# PF14_0089 (Uncharacterized protein PF3D7_1409200), Plasmodium falciparum

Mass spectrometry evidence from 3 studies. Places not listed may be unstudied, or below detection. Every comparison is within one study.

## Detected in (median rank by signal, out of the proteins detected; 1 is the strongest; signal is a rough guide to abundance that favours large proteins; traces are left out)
- stage V gametocytes — #1100 of 2300 (1 study)
- cultured cells — #1500 of 4100 (1 study)
- gametocytes — #1500 of 3300 (2 studies, 650 to 2400)